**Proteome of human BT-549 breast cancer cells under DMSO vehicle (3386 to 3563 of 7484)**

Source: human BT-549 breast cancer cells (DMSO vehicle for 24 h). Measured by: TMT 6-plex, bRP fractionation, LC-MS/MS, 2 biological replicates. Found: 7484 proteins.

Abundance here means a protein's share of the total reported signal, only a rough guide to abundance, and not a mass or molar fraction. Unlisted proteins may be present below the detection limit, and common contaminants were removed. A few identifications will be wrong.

| Gene | Amount (ppm) |
| --- | --- |
| BOLA2 | 71 |
| LSM14A | 71 |
| ARIH1 | 71 |
| CD46 | 71 |
| RAB34 | 71 |
| TRMT1L | 71 |
| MAP3K6 | 71 |
| VPS28 | 71 |
| POMK | 71 |
| MFN1 | 71 |
| ITPA | 71 |
| GGA2 | 71 |
| TRO | 71 |
| UCK2 | 71 |
| ZNF148 | 71 |
| ACAA1 | 71 |
| TIMM50 | 71 |
| CPNE2 | 71 |
| LRP12 | 71 |
| PCDHGC3 | 71 |
| PTRH2 | 71 |
| NHSL3 | 71 |
| NCS1 | 71 |
| RBM33 | 71 |
| PDHX | 71 |
| RUNX1 | 71 |
| MAPK8 | 71 |
| TGOLN2 | 71 |
| ZNF207 | 71 |
| FUNDC2 | 71 |
| TMEM109 | 71 |
| INTS1 | 71 |
| SLC38A2 | 71 |
| SNX17 | 71 |
| C8orf33 | 71 |
| PWP2 | 70 |
| TGS1 | 70 |
| RABGGTB | 70 |
| GGA1 | 70 |
| POLR2H | 70 |
| HDHD2 | 70 |
| POLE | 70 |
| DERA | 70 |
| SMYD3 | 70 |
| SRPK2 | 70 |
| MRPL30 | 70 |
| MAP2K4 | 70 |
| GALNT1 | 70 |
| TRIP4 | 70 |
| OCIAD1 | 70 |
| TCIRG1 | 70 |
| SEPTIN5 | 70 |
| IPO11 | 70 |
| MECR | 70 |
| ALPK2 | 70 |
| MPG | 70 |
| NEDD1 | 70 |
| MAEA | 70 |
| CRLF3 | 70 |
| ANAPC7 | 70 |
| PHF5A | 70 |
| DDHD2 | 70 |
| HDDC2 | 70 |
| DMAP1 | 70 |
| NUDT1 | 70 |
| DBR1 | 70 |
| LAMTOR2 | 70 |
| PRKG1 | 70 |
| UAP1L1 | 70 |
| CXADR | 70 |
| TAF1 | 70 |
| ABHD12 | 70 |
| WAC | 70 |
| SPATS2L | 70 |
| GLMN | 69 |
| MTRR | 69 |
| DCUN1D1 | 69 |
| CTDP1 | 69 |
| MRPS25 | 69 |
| ISG15 | 69 |
| DHFR | 69 |
| NOA1 | 69 |
| RAB3A | 69 |
| BIN1 | 69 |
| RALBP1 | 69 |
| TFE3 | 69 |
| GLRX5 | 69 |
| ACP1 | 69 |
| DPCD | 69 |
| NDUFAF4 | 69 |
| WIPI2 | 69 |
| Q6ZSR9 | 69 |
| RLF | 69 |
| ATXN3 | 69 |
| GM2A | 69 |
| ZC3H7B | 69 |
| TRIM24 | 69 |
| TMSB4X | 69 |
| TAX1BP3 | 69 |
| MGRN1 | 69 |
| SEPHS1 | 69 |
| KDM4A | 68 |
| IQSEC2 | 68 |
| DDX19A | 68 |
| SEC62 | 68 |
| ASAP3 | 68 |
| POLD3 | 68 |
| CLCN7 | 68 |
| EXTL3 | 68 |
| NFIC | 68 |
| CISD2 | 68 |
| RPRD1A | 68 |
| RAB23 | 68 |
| GNPDA2 | 68 |
| RUFY2 | 68 |
| TBC1D10B | 68 |
| MLLT1 | 68 |
| TUFT1 | 68 |
| LMAN2L | 68 |
| MPHOSPH10 | 68 |
| TMED3 | 68 |
| IL1RAP | 68 |
| CDC123 | 68 |
| MMTAG2 | 68 |
| EHD3 | 68 |
| BCAT2 | 68 |
| CMSS1 | 68 |
| POGLUT1 | 68 |
| SREBF1 | 68 |
| NIP7 | 68 |
| FKBP14 | 68 |
| CANT1 | 68 |
| COX7A2L | 68 |
| PPP4R1 | 68 |
| MTCL1 | 68 |
| NSL1 | 67 |
| FAM83H | 67 |
| MLF2 | 67 |
| CCDC77 | 67 |
| RBPJ | 67 |
| ZCCHC17 | 67 |
| KIAA1143 | 67 |
| ATAD2 | 67 |
| RPL7L1 | 67 |
| ANKRD50 | 67 |
| DCTN5 | 67 |
| DCTPP1 | 67 |
| RMDN3 | 67 |
| SLC8A1 | 67 |
| CAPZA2 | 67 |
| HDHD5 | 67 |
| QDPR | 67 |
| EXOSC6 | 67 |
| LRCH3 | 67 |
| CENPV | 67 |
| STXBP5 | 67 |
| CHRDL1 | 67 |
| ITM2B | 67 |
| CWC22 | 67 |
| PHC2 | 67 |
| SOAT1 | 66 |
| FNTA | 66 |
| CHML | 66 |
| WNK3 | 66 |
| NRBF2 | 66 |
| TOLLIP | 66 |
| UBAC1 | 66 |
| TERF2 | 66 |
| PUS1 | 66 |
| FAM3C | 66 |
| RANBP6 | 66 |
| MAST2 | 66 |
| GCC2 | 66 |
| AACS | 66 |
| LRP10 | 66 |
| CCDC86 | 66 |
| CSNK2A2 | 66 |
| CDC42EP1 | 66 |